Cer 20:0;O2/18:0

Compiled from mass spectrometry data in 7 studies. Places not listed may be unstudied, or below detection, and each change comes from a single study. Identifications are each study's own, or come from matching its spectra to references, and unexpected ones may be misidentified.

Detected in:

- ear skin (Mus musculus)  2 studies
- whole body (Haemonchus contortus)  1 study
- U2OS cells (Homo sapiens)  1 study
- dorsolateral prefrontal cortex (Homo sapiens)  1 study
- brown adipose tissue (Mus musculus)  1 study
- feces (Mus musculus)  1 study
- skeletal muscle (Mus musculus)  1 study
- adipose tissue (Mus musculus)  1 study
- liver (Mus musculus)  1 study
- brain (Mus musculus)  1 study

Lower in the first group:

- ear skin of 8-10 week old male C57BL/6J mice; Fads2 knockout vs wild type: 2.1-fold (n=3)